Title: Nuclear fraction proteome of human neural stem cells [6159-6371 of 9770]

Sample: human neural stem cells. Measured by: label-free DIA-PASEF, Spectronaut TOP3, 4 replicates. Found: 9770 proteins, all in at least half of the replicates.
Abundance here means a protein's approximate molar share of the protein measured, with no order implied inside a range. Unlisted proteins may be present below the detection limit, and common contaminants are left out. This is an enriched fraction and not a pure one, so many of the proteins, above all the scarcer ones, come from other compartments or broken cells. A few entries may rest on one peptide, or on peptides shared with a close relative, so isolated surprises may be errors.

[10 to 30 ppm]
ABRAXAS2 [Q15018]  usual location: cytoplasm and nucleus
ADAMTS9 [Q9P2N4]  usual location: secreted and extracellular space
ADGRG1 [Q9Y653]  usual location: cell membrane and secreted
AFF1 [P51825]  usual location: nucleus
AKAP13 [Q12802]  usual location: cytoplasm and cytosol
AKT1 [P31749]  usual location: cytoplasm and nucleus
ALKBH4 [Q9NXW9]  usual location: cytoplasm and nucleus
ALKBH7 [Q9BT30]  usual location: mitochondrion
ANGEL2 [Q5VTE6]
ANGPTL2 [Q9UKU9]  usual location: secreted
APBB1 [O00213]  usual location: cell membrane and cytoplasm
APBB2 [Q92870]  usual location: endoplasmic reticulum and Golgi
ARHGAP33 [O14559]
ARHGEF11 [O15085]  usual location: cytoplasm and membrane
ARHGEF16 [Q5VV41]  usual location: cytoplasm
ARHGEF18 [Q6ZSZ5]  usual location: cytoplasm and cytoskeleton
ARNT [P27540]  usual location: nucleus
ARRDC1 [Q8N5I2]  usual location: cell membrane
ASTN1 [O14525]  usual location: cell membrane and perikaryon
BCAP29 [Q9UHQ4]  usual location: endoplasmic reticulum
BET1L [Q9NYM9]  usual location: Golgi
BIN3 [Q9NQY0]  usual location: cytoplasm and cytoskeleton
BMP7 [P18075]  usual location: secreted
C18orf21 [Q32NC0]
C19orf25 [Q9UFG5]
C1GALT1 [Q9NS00]  usual location: membrane
C5orf22 [Q49AR2]
CASZ1 [Q86V15]  usual location: nucleus
CC2D1B [Q5T0F9]  usual location: nucleus
CCDC102A [Q96A19]
CCNYL1 [Q8N7R7]  usual location: cell membrane
CD74 [P04233]  usual location: cell membrane and endoplasmic reticulum
CDC6 [Q99741]  usual location: nucleus and cytoplasm
CDK16 [Q00536]  usual location: cytoplasm and cytoplasmic vesicle
CDK8 [P49336]  usual location: nucleus
CEP57 [Q86XR8]  usual location: nucleus and cytoplasm
CIB1 [Q99828]  usual location: membrane and cell membrane
CIC [Q96RK0]  usual location: nucleus
CLCN3 [P51790]  usual location: early endosome membrane and late endosome membrane
CLK4 [Q9HAZ1]  usual location: nucleus
CLN8 [Q9UBY8]  usual location: endoplasmic reticulum
CNOT8 [Q9UFF9]  usual location: cytoplasm and nucleus
COL4A5 [P29400]  usual location: secreted and extracellular space
COMMD7 [Q86VX2]  usual location: cytoplasmic vesicle
CRADD [P78560]  usual location: cytoplasm and nucleus
CRIP2 [P52943]
DCAF10 [Q5QP82]
DDHD2 [O94830]  usual location: cytoplasm and cytosol
DENND4C [Q5VZ89]  usual location: cytoplasmic vesicle membrane and cell membrane
DNA2 [P51530]  usual location: nucleus and mitochondrion
DNAJB14 [Q8TBM8]  usual location: endoplasmic reticulum and nucleus
DNPH1 [O43598]  usual location: cytoplasm and nucleus
DTWD1 [Q8N5C7]  usual location: nucleus
DTX3 [Q8N9I9]  usual location: cytoplasm
DYM [Q7RTS9]  usual location: cytoplasm and Golgi
E4F1 [Q66K89]  usual location: nucleus and nucleoplasm
ECM1 [Q16610]  usual location: secreted and extracellular space
EGFL7 [Q9UHF1]  usual location: secreted and extracellular space
EHBP1L1 [Q8N3D4]  usual location: endosome
EMX2 [Q04743]  usual location: nucleus and cell projection
ENDOG [Q14249]  usual location: mitochondrion
EP400P1 [Q6ZTU2]
EVL [Q9UI08]  usual location: cytoplasm and cytoskeleton
F2R [P25116]  usual location: cell membrane
FAM204A [Q9H8W3]
FAM53C [Q9NYF3]
FANCF [Q9NPI8]  usual location: nucleus
FLAD1 [Q8NFF5]  usual location: mitochondrion and cytoplasm
FOXM1 [Q08050]  usual location: nucleus
FOXO1 [Q12778]  usual location: cytoplasm and nucleus
FXN [Q16595]  usual location: mitochondrion and cytoplasm
GALNT16 [Q8N428]  usual location: Golgi
GAS1 [P54826]  usual location: cell membrane
GCDH [Q92947]  usual location: mitochondrion
GCFC2 [P16383]  usual location: nucleus and nucleoplasm
GFM2 [Q969S9]  usual location: mitochondrion
GGA1 [Q9UJY5]  usual location: Golgi and endosome membrane
GIT2 [Q14161]
GMEB2 [Q9UKD1]  usual location: nucleus and cytoplasm
GNE [Q9Y223]  usual location: cytoplasm and cytosol
GRK6 [P43250]  usual location: membrane
GSTM1 [P09488]  usual location: cytoplasm
GYS1 [P13807]
HEG1 [Q9ULI3]  usual location: cell membrane and cell junction
HERC4 [Q5GLZ8]  usual location: cytoplasm and cytosol
HES1 [Q14469]  usual location: nucleus
HINT2 [Q9BX68]  usual location: mitochondrion
HLCS [P50747]  usual location: cytoplasm and mitochondrion
HMCN2 [Q8NDA2]  usual location: secreted and extracellular space
HMGCL [P35914]  usual location: mitochondrion and peroxisome
HOOK3 [Q86VS8]  usual location: cytoplasm and cytoskeleton
HS6ST2 [Q96MM7]  usual location: membrane
IFT172 [Q9UG01]  usual location: cell projection and cilium
IFT56 [A0AVF1]  usual location: cell projection and cilium
IFT88 [Q13099]  usual location: cytoplasm and cytoskeleton
IGFBP5 [P24593]  usual location: secreted and cytoplasm
IGSF1 [Q8N6C5]  usual location: membrane and secreted
INAFM2 [P0DMQ5]  usual location: membrane
ISCA1 [Q9BUE6]  usual location: mitochondrion
ITGB3BP [Q13352]  usual location: nucleus and chromosome
KANK2 [Q63ZY3]  usual location: cytoplasm and mitochondrion
KCNJ13 [O60928]  usual location: membrane and cell membrane
KCTD10 [Q9H3F6]  usual location: nucleus
KIF13A [Q9H1H9]  usual location: cytoplasm and cytoskeleton
KIF1C [O43896]  usual location: cytoplasm and cytoskeleton
KLHL15 [Q96M94]  usual location: nucleus
L2HGDH [Q9H9P8]  usual location: mitochondrion
LEMD3 [Q9Y2U8]  usual location: nucleus
LIAS [O43766]  usual location: mitochondrion
LTN1 [O94822]  usual location: cytoplasm and cytosol
LY6H [O94772]  usual location: cell membrane
MAGI3 [Q5TCQ9]  usual location: cell membrane and cell junction
MAIP1 [Q8WWC4]  usual location: mitochondrion
MAP4K2 [Q12851]  usual location: cytoplasm and basolateral cell membrane
MAPRE3 [Q9UPY8]  usual location: cytoplasm and cytoskeleton
MCM8 [Q9UJA3]  usual location: nucleus and chromosome
MDM1 [Q8TC05]  usual location: nucleus and cytoplasm
MED28 [Q9H204]  usual location: nucleus and cytoplasm
MED31 [Q9Y3C7]  usual location: nucleus
METTL26 [Q96S19]
MEX3D [Q86XN8]  usual location: cytoplasm and nucleus
MIPEP [Q99797]  usual location: mitochondrion
MPV17 [P39210]  usual location: mitochondrion
MPV17L2 [Q567V2]  usual location: membrane and mitochondrion
MRPL55 [Q7Z7F7]  usual location: mitochondrion
MTFMT [Q96DP5]  usual location: mitochondrion
NFKBIL1 [Q9UBC1]  usual location: nucleus
NIPSNAP2 [O75323]  usual location: mitochondrion
NOM1 [Q5C9Z4]  usual location: nucleus and nucleolus
NTAN1 [Q96AB6]  usual location: cytoplasm
NUB1 [Q9Y5A7]  usual location: nucleus
NUDCD2 [Q8WVJ2]  usual location: chromosome and centromere
NUDT16 [Q96DE0]  usual location: nucleus and nucleoplasm
PCIF1 [Q9H4Z3]  usual location: nucleus
PCNT [O95613]  usual location: cytoplasm and cytoskeleton
PDE10A [Q9Y233]  usual location: cytoplasm and cytosol
PDE5A [O76074]
PDZD8 [Q8NEN9]  usual location: endoplasmic reticulum
PGAP4 [Q9BRR3]  usual location: Golgi
PGS1 [Q32NB8]  usual location: mitochondrion
PHACTR4 [Q8IZ21]  usual location: cytoplasm and cell projection
PHAF1 [Q9BSU1]  usual location: cytoplasm and preautophagosomal structure
PIGM [Q9H3S5]  usual location: endoplasmic reticulum
PIGN [O95427]  usual location: endoplasmic reticulum
PLEKHO2 [Q8TD55]
PLSCR1 [O15162]  usual location: cell membrane and nucleus
PMEL [P40967]  usual location: endoplasmic reticulum and Golgi
POLI [Q9UNA4]  usual location: nucleus
PROX1 [Q92786]  usual location: nucleus
PSMB7 [Q99436]  usual location: cytoplasm and nucleus
RAB3C [Q96E17]  usual location: cell membrane
RABAC1 [Q9UI14]  usual location: cell membrane and cytoplasm
RAD1 [O60671]  usual location: nucleus
RARA [P10276]  usual location: nucleus and cytoplasm
RASGEF1A [Q8N9B8]
RNASET2 [O00584]  usual location: secreted and lysosome
RNF187 [Q5TA31]  usual location: cytoplasm and nucleus
RNF34 [Q969K3]  usual location: cell membrane and endomembrane system
RNFT2 [Q96EX2]  usual location: membrane
ROMO1 [P60602]  usual location: mitochondrion
RPS6KA1 [Q15418]  usual location: nucleus and cytoplasm
RPS6KA3 [P51812]  usual location: nucleus and cytoplasm
RTL8C [A6ZKI3]
RUNDC1 [Q96C34]
SDK1 [Q7Z5N4]  usual location: cell membrane and synapse
SELENOF [O60613]  usual location: endoplasmic reticulum
SHKBP1 [Q8TBC3]  usual location: lysosome
SLC2A8 [Q9NY64]  usual location: cell membrane and cytoplasmic vesicle membrane
SLC39A3 [Q9BRY0]  usual location: cell membrane and apical cell membrane
SLC67A1 [Q96BI1]  usual location: apical cell membrane
SLC8A2 [Q9UPR5]  usual location: cell membrane and basolateral cell membrane
SMAP2 [Q8WU79]  usual location: cytoplasm
SMG7 [Q92540]  usual location: cytoplasm and nucleus
SNUPN [O95149]  usual location: nucleus and cytoplasm
SNX11 [Q9Y5W9]  usual location: cell membrane and endosome
STK3 [Q13188]  usual location: cytoplasm and nucleus
STK38L [Q9Y2H1]  usual location: cytoplasm and cytoskeleton
STK4 [Q13043]  usual location: cytoplasm and nucleus
STON1 [Q9Y6Q2]  usual location: cytoplasm and membrane
SYS1 [Q8N2H4]  usual location: Golgi
TACC2 [O95359]  usual location: cytoplasm and nucleus
TBC1D20 [Q96BZ9]  usual location: membrane
TBRG4 [Q969Z0]  usual location: mitochondrion
TCP11L1 [Q9NUJ3]
TIGD3 [Q6B0B8]  usual location: nucleus
TK1 [P04183]  usual location: cytoplasm
TMEM135 [Q86UB9]  usual location: mitochondrion and peroxisome
TMEM17 [Q86X19]  usual location: cell projection and cilium membrane
TMEM208 [Q9BTX3]  usual location: endoplasmic reticulum
TMEM51 [Q9NW97]  usual location: membrane
TMSB4X [P62328]  usual location: cytoplasm and cytoskeleton
TRIM3 [O75382]  usual location: cytoplasm and early endosome
TSPYL4 [Q9UJ04]
TST [Q16762]  usual location: mitochondrion
TTC4 [O95801]  usual location: nucleus and nucleoplasm
TTC9C [Q8N5M4]
TUBGCP5 [Q96RT8]  usual location: cytoplasm and cytoskeleton
UBA5 [Q9GZZ9]  usual location: cytoplasm and nucleus
UBTD1 [Q9HAC8]
USP15 [Q9Y4E8]  usual location: cytoplasm and nucleus
WNK1 [Q9H4A3]  usual location: cytoplasm and nucleus
WRNIP1 [Q96S55]  usual location: nucleus and cytoplasm
XPO4 [Q9C0E2]  usual location: cytoplasm and nucleus
YBX2 [Q9Y2T7]  usual location: cytoplasm and nucleus
YIPF2 [Q9BWQ6]  usual location: Golgi and late endosome membrane
YJU2 [Q9BW85]  usual location: nucleus
ZC2HC1A [Q96GY0]
ZDHHC7 [Q9NXF8]  usual location: Golgi
ZFP1 [Q6P2D0]  usual location: nucleus
ZFP14 [Q9HCL3]  usual location: nucleus
ZNF653 [Q96CK0]  usual location: nucleus
ZNF738 [Q8NE65]  usual location: nucleus
ZSCAN29 [Q8IWY8]  usual location: nucleus